CDYL, Chromo domain-containing protein in Gallus gallus

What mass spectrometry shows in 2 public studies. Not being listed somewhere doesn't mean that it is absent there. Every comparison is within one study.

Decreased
- day 15 vs day 1 of chondrogenic culture [chondrogenic micromass cultures from chicken embryonic limb bud chondroprogenitor cells]: 1.8x (n=3)

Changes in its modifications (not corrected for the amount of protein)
- S474 phosphorylation (A0A1D5PIT9): diapause (cold storage at 16 °C for about a week) vs fresh [chicken embryos (blastoderm)]: 1.5x lower (n=3)
- S474 phosphorylation (A0A1D5PIT9): 4 h incubation at 37.8 °C vs diapause [chicken embryos (blastoderm)]: 2.7x higher (n=3)